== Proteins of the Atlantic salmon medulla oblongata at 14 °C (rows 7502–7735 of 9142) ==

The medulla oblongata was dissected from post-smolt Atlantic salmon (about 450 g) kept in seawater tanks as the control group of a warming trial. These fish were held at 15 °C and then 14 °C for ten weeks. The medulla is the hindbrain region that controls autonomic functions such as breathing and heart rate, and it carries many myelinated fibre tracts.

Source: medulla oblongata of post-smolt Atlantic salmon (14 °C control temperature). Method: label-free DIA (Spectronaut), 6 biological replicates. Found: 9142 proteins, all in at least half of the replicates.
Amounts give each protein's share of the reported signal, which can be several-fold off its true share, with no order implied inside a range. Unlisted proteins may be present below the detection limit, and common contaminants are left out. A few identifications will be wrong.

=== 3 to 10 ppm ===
adgrl3 (Latrophilin-3 isoform X1) [A0A1S3N7A5]; ano5 (Anoctamin) [A0A1S3PDV6]; ap4e1 (AP-4 complex subunit epsilon-1 isoform X1) [A0A1S3PE98]; arhgap17 (Rho GTPase-activating protein 17 isoform X1) [A0A1S3Q5G1]; bphl (Valacyclovir hydrolase isoform X1) [A0A1S3KK53]; catip (Ciliogenesis-associated TTC17-interacting protein) [A0A1S3LZU7]; cdc73 (Parafibromin) [A0A1S3QY72]; cdk16 (Cyclin-dependent kinase 16 isoform X1) [A0A1S3LGJ4]; CETN1 (Centrin-1) [B5XF65]; CLPT1 (Cleft lip and palate transmembrane protein 1) [C0H934]; cmpk2 (UMP-CMP kinase 2, mitochondrial) [A0A1S2WYT7]; cmtr1 (Cap-specific mRNA (nucleoside-2'-O-)-methyltransferase 1) [A0A1S3S9Y0]; cpsf3l (Integrator complex subunit 11) [A0A1S3MGH4]; CSTF3 (Cleavage stimulation factor 77 kDa subunit) [C0HA06]; DERP6 (Elongator complex protein 5) [B5X4Q9]; dhx35 (RNA helicase) [A0A1S3LGR5]; efr3a (Protein EFR3 homolog A isoform X1) [A0A1S3LUP2]; elac1 (Zinc phosphodiesterase ELAC protein 1) [A0A1S3PKU1]; elp3 (Elongator complex protein 3) [A0A1S3SBE4]; entpd1 (Ectonucleoside triphosphate diphosphohydrolase 1) [A0A1S3N6L5]; ERGI2 (Endoplasmic reticulum-Golgi intermediate compartment protein) [B5X273]; fbxo21 (F-box only protein 21 isoform X1) [A0A1S3NJU0]; gltp (Glycolipid transfer protein) [A0A1S3NLX6]; gors2 (Golgi reassembly-stacking protein 2 isoform X1) [A0A1S3NVZ9]; gtpbp10 (GTP-binding protein 10) [A0A1S3MYY2].
HABP4 (Intracellular hyaluronan-binding protein 4) [B9EQ40]; ITB2 (Integrin beta) [C0H8X0]; kdelc1 (KDEL motif-containing protein 1) [A0A1S3NW43]; LASS2 (LAG1 homolog, ceramide synthase 2) [B5X4H5]; lmf2 (Lipase maturation factor) [A0A1S3KPE7]; LOC100194624 (Fructose-bisphosphate aldolase A) [B5DGM7]; LOC100196653 (Testis enhanced gene transcript (BAX inhibitor 1) isoform X1) [A0A1S3LBA5]; LOC100380707 (ubiquitinyl hydrolase 1) [A0A1S3LBW0]; LOC100380746 (Eukaryotic translation initiation factor 4 gamma 1) [A0A1S3R1T8]; LOC100380858 (RCR-type E3 ubiquitin transferase) [A0A1S3PLV3]; LOC106560290 (UDP-N-acetylhexosamine pyrophosphorylase-like isoform X1) [A0A1S3KIV7]; LOC106561602 (BLOC-1-related complex subunit 5) [A0A1S3KR70]; LOC106562141 (CD276 antigen-like isoform X1) [A0A1S3KU79]; LOC106562322 (Cleavage and polyadenylation specificity factor subunit 7-like isoform X1) [A0A1S3KV66]; LOC106562918 (Zinc finger FYVE domain-containing protein 16-like isoform X1) [A0A1S3KYW5]; LOC106562962 (Collagen alpha-1(V) chain-like isoform X1) [A0A1S3KY06]; LOC106563131 (alpha-1,2-Mannosidase) [A0A1S3KZ46]; LOC106563154 (tRNA pseudouridine synthase A, mitochondrial-like isoform X1) [A0A1S3KYX3]; LOC106564512 (Transcription activator BRG1-like) [A0A1S3L562]; LOC106564786 (Atlastin-2-like isoform X1) [A0A1S3L6Q0]; LOC106564891 (Prenylcysteine oxidase-like) [A0A1S3L8R0]; LOC106565280 (E3 ubiquitin-protein ligase) [A0A1S3LB36]; LOC106565378 (Golgin subfamily A member 7-like) [A0A1S3LBN5]; LOC106565400 (ADP-ribosylation factor GTPase-activating protein 1-like isoform X1) [A0A1S3LAG6]; LOC106565464 (RNA-binding motif, single-stranded-interacting protein 2-like isoform X1) [A0A1S3LB12].
LOC106565629 (Cyclin-dependent kinase 18-like isoform X1) [A0A1S3LBT0]; LOC106565702 (Nuclear pore complex protein Nup214-like isoform X1) [A0A1S3LCJ1]; LOC106565713 (SLIT-ROBO Rho GTPase-activating protein 2-like isoform X1) [A0A1S3LCM8]; LOC106566370 (RIMS-binding protein 2-like isoform X1) [A0A1S3LFT0]; LOC106566459 (Laminin subunit beta-2-like) [A0A1S3LHH7]; LOC106566812 (Rho guanine nucleotide exchange factor 10-like protein isoform X1) [A0A1S3LIP3]; LOC106566859 (receptor protein-tyrosine kinase) [A0A1S3LIT1]; LOC106567664 (Rab5 GDP/GTP exchange factor-like) [A0A1S3LQ38]; LOC106567863 (Ribonucleoside-diphosphate reductase) [A0A1S3LQR4]; LOC106568713 (Translocation protein SEC62) [A0A1S3LUV1]; LOC106568900 (Lipid phosphate phosphatase-related protein type 4-like isoform X1) [A0A1S3LWF0]; LOC106568943 (Homer protein homolog 3-like isoform X1) [A0A1S3LXD6]; LOC106569189 (Apoptosis regulator Bcl-2-like isoform X1) [A0A1S3LY06]; LOC106569754 (DnaJ homolog subfamily B member 4-like) [A0A1S3M0V4]; LOC106569800 (Golgi reassembly-stacking protein 1-like isoform X1) [A0A1S3M121]; LOC106570114 (Ubiquitin-associated protein 2-like isoform X1) [A0A1S3M3E3]; LOC106570231 (Biogenesis of lysosome-related organelles complex 1 subunit 4-like) [A0A1S3M411]; LOC106570487 (Regulation of nuclear pre-mRNA domain-containing protein 1A-like) [A0A1S3M532]; LOC106570633 (F-box/LRR-repeat protein 2-like isoform X1) [A0A1S3Q0S6]; LOC106571008 (Protein FAM167A-like) [A0A1S3M813]; LOC106571063 (Zinc finger FYVE domain-containing protein 1-like isoform X1) [A0A1S3M7I9]; LOC106571085 (Signal-induced proliferation-associated 1-like protein 1 isoform X1) [A0A1S3M7R4]; LOC106572005 (RING-type E3 ubiquitin transferase) [A0A1S3MDM3]; LOC106572161 (Kazrin-like isoform X1) [A0A1S3MED9]; LOC106572227 (Protein-L-isoaspartate O-methyltransferase domain-containing protein 2-like) [A0A1S3MF55].
LOC106573130 (TBC1 domain family member 15-like) [A0A1S3MJG6]; LOC106573298 (Synembryn) [A0A1S3MLK2]; LOC106573688 (Gigaxonin-like isoform X1) [A0A1S3MMT4]; LOC106574219 (receptor protein-tyrosine kinase) [A0A1S3MQA6]; LOC106574418 (SLIT and NTRK-like protein 1) [A0A1S3MRB5]; LOC106575000 (General transcription factor IIF subunit 2) [C0HA63]; LOC106575142 (Ras-associated and pleckstrin homology domains-containing protein 1-like) [A0A1S3MUK8]; LOC106575224 (aldehyde oxidase) [A0A1S3MVD4]; LOC106575909 (Cullin-4A-like) [A0A1S3MY12]; LOC106576589 (tRNA N6-adenosine threonylcarbamoyltransferase) [C0HD86]; LOC106576776 (inositol-polyphosphate 5-phosphatase) [A0A1S3N3N5]; LOC106576796 (Cytoplasmic polyadenylation element-binding protein 3-like isoform X1) [A0A1S3N2S5]; LOC106576813 (Protein FAM45A-like) [A0A1S3N2W8]; LOC106576972 (Rap1 GTPase-activating protein 2-like) [A0A1S3N4U3]; LOC106577007 (Multiple inositol polyphosphate phosphatase 1) [A0A1S3N460]; LOC106577584 (DENN domain-containing protein 4C-like isoform X1) [A0A1S3N720]; LOC106577623 (protein-tyrosine-phosphatase) [A0A1S3N765]; LOC106577793 (Kin of IRRE-like protein 1 isoform X1) [A0A1S3RYE5]; LOC106577918 (Uncharacterized protein C7orf43 homolog) [A0A1S3N997]; LOC106578314 (Angiotensin-converting enzyme) [A0A1S3NAK0]; LOC106578779 (Protein MEMO1) [A0A1S3NE47]; LOC106579292 (Acyl-CoA synthetase family member 2, mitochondrial-like isoform X1) [A0A1S3NH30]; LOC106579544 (Platelet-derived growth factor receptor-like protein) [A0A1S3NI04]; LOC106580118 (Serine/threonine-protein kinase Chk2-like isoform X1) [A0A1S3NLI3]; LOC106580411 (Phosphatidylinositol 4-phosphate 5-kinase type-1 beta-like) [A0A1S3NNY6].
LOC106580534 (Dual specificity testis-specific protein kinase 1-like isoform X1) [A0A1S3NP28]; LOC106580628 (Niban-like protein 1 isoform X1) [A0A1S3NPK9]; LOC106580634 (Arf-GAP with coiled-coil, ANK repeat and PH domain-containing protein) [A0A1S3NQ54]; LOC106580798 (ARF GTPase-activating protein GIT1-like isoform X1) [A0A1S3NQN0]; LOC106580942 (Schwannomin-interacting protein 1 isoform X1) [A0A1S3NRG3]; LOC106580977 (Neurobeachin-like isoform X1) [A0A1S3NRL6]; LOC106581156 (Dixin-A-like isoform X1) [A0A1S3NTB5]; LOC106582750 (RNA-binding protein 5-B-like isoform X1) [A0A1S3P1V2]; LOC106583399 (Endophilin-A3-like isoform X1) [A0A1S3P5X7]; LOC106583676 (Phosphorylated CTD-interacting factor 1-like) [A0A1S3P7Q7]; LOC106583731 (Metabotropic glutamate receptor 7-like) [A0A1S3P815]; LOC106583764 (Arf-GAP with coiled-coil, ANK repeat and PH domain-containing protein) [A0A1S3P859]; LOC106583849 (Adhesive plaque matrix protein-like) [A0A1S3P8K8]; LOC106584375 (DNA-binding protein RFX2 isoform X1) [A0A1S3PC39]; LOC106584988 (Squamous cell carcinoma antigen recognized by T-cells 3-like isoform X1) [A0A1S3PEY1]; LOC106585471 (Anaphase-promoting complex subunit 7-like) [A0A1S3PHN9]; LOC106586186 (Anion exchange protein) [A0A1S3PLV6]; LOC106586279 (Contactin-associated protein-like 5) [A0A1S3PMI4]; LOC106586472 (Regulating synaptic membrane exocytosis protein 1-like) [A0A1S3PNN8]; LOC106587329 (Ubiquitin carboxyl-terminal hydrolase) [A0A1S3PTS4]; LOC106587506 (Caprin-1-like isoform X2) [A0A1S3PW38]; LOC106587751 (Tumor suppressor p53-binding protein 1-like) [A0A1S3PXC3]; LOC106588091 (THO complex subunit 4-like) [A0A1S3PX27]; LOC106588176 (Protein S100) [A0A1S3PXD9]; LOC106588690 (Triple functional domain protein-like isoform X1) [A0A1S3Q0F2].
LOC106588710 (Ankyrin repeat and MYND domain-containing protein 2-like) [A0A1S3Q0J9]; LOC106589352 (MMS19 nucleotide excision repair protein) [A0A1S3Q3X1]; LOC106589946 (Nuclear factor 1) [A0A1S3Q7L2]; LOC106590586 (Uncharacterized protein LOC106590586) [A0A1S3QCN4]; LOC106591789 (Coiled-coil domain-containing protein R3HCC1L-like isoform X1) [A0A1S3QEU8]; LOC106592100 (Calcium-binding mitochondrial carrier protein SCaMC-3-like) [A0A1S3QFY0]; LOC106592925 (Cilia- and flagella-associated protein 300) [A0A1S3QIC3]; LOC106593439 (Deoxynucleoside triphosphate triphosphohydrolase SAMHD1-like) [A0A1S3QJS3]; LOC106593546 (Periphilin-1-like) [A0A1S3QK48]; LOC106594019 (Multidrug resistance protein 1-like) [A0A1S3QMA1]; LOC106597163 (Glutamate receptor-interacting protein 1-like) [A0A1S3QUR6]; LOC106597751 (Multidrug resistance protein 1-like) [A0A1S3QW82]; LOC106597902 (Collagen alpha-1(VIII) chain-like) [A0A1S3QWL9]; LOC106598838 (Vesicle-trafficking protein SEC22b-B-like) [A0A1S3QYY9]; LOC106598992 (CREB-regulated transcription coactivator 1-like isoform X1) [A0A1S3QZG6]; LOC106599484 (La-related protein 4B-like) [A0A1S3R1I3]; LOC106600127 (Tensin-1-like) [A0A1S3R3J7]; LOC106600433 (THO complex subunit 1-like) [A0A1S3R5Z4]; LOC106600438 (Cyclin-dependent kinase-like 5 isoform X1) [A0A1S3R4I1]; LOC106600891 (GTPase IMAP family member 8-like) [A0A1S3R8P1]; LOC106601583 (THAP domain-containing protein 1) [A0A1S3RAH6]; LOC106601852 (Striatin-3-like) [A0A1S3RD01]; LOC106601977 (mannosyl-glycoprotein endo-beta-N-acetylglucosaminidase) [A0A1S3RDF2]; LOC106602020 (Acyl-CoA synthetase family member 2, mitochondrial-like) [A0A1S3RDU8]; LOC106602941 (Serine/threonine-protein kinase 26-like isoform X2) [A0A1S3RI47].
LOC106603169 (Lys-63-specific deubiquitinase) [A0A1S3RI09]; LOC106603321 (Teneurin-1-like isoform X1) [A0A1S3RJB5]; LOC106603327 (Non-histone chromosomal protein HMG-14A-like) [A0A1S3RKK6]; LOC106603551 (Ubiquitin carboxyl-terminal hydrolase 25-like isoform X1) [A0A1S3RKT2]; LOC106603698 (Protein phosphatase 1 regulatory subunit 14A-like) [A0A1S3RLH8]; LOC106604190 (Proton-coupled amino acid transporter 1-like) [A0A1S3SWL9]; LOC106604358 (MORC family CW-type zinc finger protein 3-like isoform X1) [A0A1S3RQ55]; LOC106604567 (TBC1 domain family member 9B-like isoform X1) [A0A1S3RSJ1]; LOC106604714 (Protein FAM45A) [A0A1S3RS55]; LOC106604788 (Testican-1-like isoform X1) [A0A1S3RTY3]; LOC106604865 (Serine/threonine-protein phosphatase 2A 55 kDa regulatory subunit B) [A0A1S3RSZ7]; LOC106604877 (Protocadherin beta-16-like) [A0A1S3RT64]; LOC106605038 (Ubiquinone biosynthesis O-methyltransferase, mitochondrial) [A0A1S3RTX1]; LOC106605793 (Glucosylceramidase) [A0A1S3RY95]; LOC106605838 (Leucine-rich repeat-containing protein 73-like isoform X1) [A0A1S3RYH6]; LOC106607280 (5'-nucleotidase) [A0A1S3S5D7]; LOC106607465 (ABI gene family member 3-like isoform X1) [A0A1S3S6F0]; LOC106607680 (Bifunctional protein GlmU-like) [A0A1S3S7P1]; LOC106607814 (RalBP1-associated Eps domain-containing protein 1-like isoform X1) [A0A1S3S8J1]; LOC106607849 (DnaJ homolog subfamily C member 5-like isoform X1) [A0A1S3S8T1]; LOC106608184 (3'(2'),5'-bisphosphate nucleotidase 1-like) [A0A1S3SAT3]; LOC106608239 (Neurexin-3a-like isoform X1) [A0A1S3SB35]; LOC106608364 (Neuroblastoma-amplified sequence-like) [A0A1S3SBN0]; LOC106609263 (Aryl hydrocarbon receptor nuclear translocator-like) [A0A1S3SG80]; LOC106609306 (Lipase maturation factor) [A0A1S3SGI5].
LOC106609397 (Fatty acyl-CoA reductase) [A0A1S3SH45]; LOC106609845 (LIM domain only protein 3-like) [A0A1S3SJ28]; LOC106610138 (Ena/VASP-like protein isoform X1) [A0A1S3SKE3]; LOC106610851 (Inverted formin-2-like) [A0A1S3SNN6]; LOC106611248 (Mitogen-activated protein kinase kinase kinase 4-like isoform X1) [A0A1S3SQX0]; LOC106611711 (Cleavage stimulation factor subunit 2-like isoform X1) [A0A1S3STL5]; LOC106611958 (Mucin-2-like) [A0A1S3SUZ2]; LOC106612133 (Heterogeneous nuclear ribonucleoprotein H-like isoform X1) [A0A1S3SW04]; LOC106612673 (Tubulin-specific chaperone cofactor E-like protein) [A0A1S3SYY4]; LOC106613084 (Neurofibromin-like isoform X1) [A0A1S3T1L8]; LOC106613191 (Roundabout homolog 2-like isoform X1) [A0A1S3T269]; LOC106613385 (Hexosyltransferase) [A0A1S3T371]; LOC106613492 (26S proteasome non-ATPase regulatory subunit 1) [A0A1S3T3T5]; LOC106613576 (Polypyrimidine tract-binding protein 1) [A0A1S3T4E5]; LOC106613886 (Formin-binding protein 1-like isoform X1) [A0A1S3T661]; lpcat1 (Lysophosphatidylcholine acyltransferase 1 isoform X1) [A0A1S3M426]; MMUM (Homocysteine S-methyltransferase) [B5X0U2]; MPV17 (Mitochondrial inner membrane protein Mpv17) [B5XDL2]; ncbp1 (Nuclear cap-binding protein subunit 1) [C0H906]; pcdh10 (Protocadherin-10 isoform X1) [A0A1S3SU15]; pdzd8 (PDZ domain-containing protein 8 isoform X1) [A0A1S3S1Y6]; peak1 (Pseudopodium-enriched atypical kinase 1) [A0A1S3KKX0]; pes1 (Pescadillo homolog) [B5X171]; PPB (Alkaline phosphatase) [B5X1S3]; PPIL3 (Peptidyl-prolyl cis-trans isomerase) [B5XDC9].
PSMB8a (Proteasome subunit beta) [A7KDZ9]; ptprn2 (Receptor-type tyrosine-protein phosphatase N2 isoform X1) [A0A1S3Q834]; r3hdm2 (R3H domain-containing protein 2 isoform X1) [A0A1S3P1M4]; rad50 (DNA repair protein RAD50) [A0A1S3LML8]; ralgapa1 (Ral GTPase-activating protein subunit alpha-1 isoform X1) [A0A1S3RA82]; rapgef1 (Rap guanine nucleotide exchange factor 1 isoform X1) [A0A1S3NLK3]; RBP10 (Ran-binding protein 10) [B9EQ64]; RO32 (Heterogeneous nuclear ribonucleoprotein A3 homolog 2) [B5XBH7]; rpl28 (60S ribosomal protein L28) [B5DGI1]; rpl3l (60S ribosomal protein L3-like) [B5DGC3]; SAE1 (SUMO-activating enzyme subunit 1) [B9END7]; scg5 (Neuroendocrine protein 7B2) [A0A1S3SB72]; sdr16c5 (Epidermal retinol dehydrogenase 2) [A0A1S3Q908]; sfpq (Splicing factor, proline- and glutamine-rich isoform X1) [B5X173]; smarca4 (Transcription activator BRG1 isoform X1) [A0A1S3R976]; snx9 (Sorting nexin) [B5X208]; stim1 (Stromal interaction molecule 1 isoform X1) [A0A1S3T226]; stub1 (E3 ubiquitin-protein ligase CHIP) [A0A1S3NGT7]; STX10 (Syntaxin-10) [B5X2P4]; STX5 (Syntaxin-5) [B5X0Q8]; SURF1 (SURF1-like protein) [B5XGV8]; syt16 (Synaptotagmin-16 isoform X1) [A0A1S3QZE1]; tamm41 (Phosphatidate cytidylyltransferase, mitochondrial) [A0A1S3P893]; TCEA1 (Transcription elongation factor) [B9EMK7]; TGM1 (Protein-glutamine gamma-glutamyltransferase K) [B5X2G3].
tmem175 (Endosomal/lysosomal proton channel TMEM175) [A0A1S3M6S6]; TRH (Pro-thyrotropin-releasing hormone) [B5XBV3]; ttc38 (Tetratricopeptide repeat protein 38) [A0A1S3MJJ0]; ubap2l (Ubiquitin-associated protein 2-like isoform X6) [A0A1S3PXA2]; vamp4 (Vesicle-associated membrane protein 4 isoform X1) [A0A1S3PB61]; vps50 (Syndetin isoform X1) [A0A1S3M4W2]; vti1b (Vesicle transport through interaction with t-SNAREs homolog 1B) [A0A1S3SSA1]; wdr70 (WD repeat-containing protein 70) [A0A1S3L3V6]; wipf2 (WAS/WASL-interacting protein family member 2) [A0A1S3R6J9].